Arabidopsis thaliana BRR2A DExH-box ATP-dependent RNA helicase DExH12

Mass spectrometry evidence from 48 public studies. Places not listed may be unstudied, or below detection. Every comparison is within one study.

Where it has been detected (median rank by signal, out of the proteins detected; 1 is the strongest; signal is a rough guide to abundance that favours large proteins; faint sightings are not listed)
embryo; no. 300 of 1900 (1 study)
whole plant; no. 620 of 4900 (3 studies, 260 to 1400)
mature pollen; no. 580 of 3700 (1 study)
leaf epidermis; no. 720 of 3700 (1 study)
cell suspension culture; no. 1100 of 4800 (1 study)
leaf epidermis (Arabidopsis thaliana with Fusarium graminearum); no. 960 of 3600 (1 study)
root; no. 1200 of 5700 (6 studies, 520 to 1700)
cultured cells; no. 1100 of 3500 (3 studies, 900 to 1500)
seedling; no. 1300 of 4200 (14 studies, middle half 1000 to 1600)
seed; no. 1800 of 7800 (1 study)
leaf; no. 1400 of 3200 (5 studies, 720 to 2000)
shoot; no. 1600 of 4400 (5 studies, 1500 to 2900)
dry seed; no. 1400 of 2800 (1 study)
rosette; no. 1800 of 3800 (3 studies, 890 to 2400)

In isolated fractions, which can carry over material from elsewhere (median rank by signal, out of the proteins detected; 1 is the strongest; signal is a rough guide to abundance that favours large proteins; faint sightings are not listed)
leaf nuclei, nuclear extract; no. 22 of 1600 (1 study)
inflorescence, nuclei-enriched extract; no. 54 of 3200 (1 study)
root, plasma membrane; no. 260 of 4800 (1 study)
cultured cells, clathrin-coated vesicles; no. 310 of 3400 (1 study)
leaf, membranes; no. 310 of 1500 (1 study)
leaf, cell wall; no. 420 of 2300 (1 study)
seed, monosomes; no. 1000 of 6300 (1 study)
cell suspension culture, soluble fraction; no. 1500 of 6000 (1 study)
seed, polysomes; no. 1500 of 5300 (1 study)

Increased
iron deficiency vs control, in rosette leaves of hydroponically grown Arabidopsis thaliana Col-0 plants: quantified only in Fe deficiency (n=4)
8 h high light vs normal light, in deg1 mutant, in leaves of 5-week-old Arabidopsis thaliana Col-0 plants: 1.9x (n=4)

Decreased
carbon starvation vs control with carbon, in Arabidopsis thaliana Col-0 plants: 1.6x (n=4)
carbon starvation vs control with carbon, in atg5 knockout, in Arabidopsis thaliana plants: 2.1x (n=4)
carbon starvation vs control with carbon, in atg8 nine-gene mutant, in Arabidopsis thaliana plants: 1.8x (n=4)